Title: HSPA4 – Uncharacterized protein, Cavia porcellus [H0V2D0]

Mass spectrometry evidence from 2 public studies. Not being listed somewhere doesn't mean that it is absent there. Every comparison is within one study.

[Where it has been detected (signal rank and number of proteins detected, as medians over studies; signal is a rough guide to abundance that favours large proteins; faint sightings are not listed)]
retina; #56 of 6600 (1 study)
choroid; #68 of 6700 (1 study)
sclera; #120 of 6100 (1 study)
cochlea; #390 of 1300 (1 study)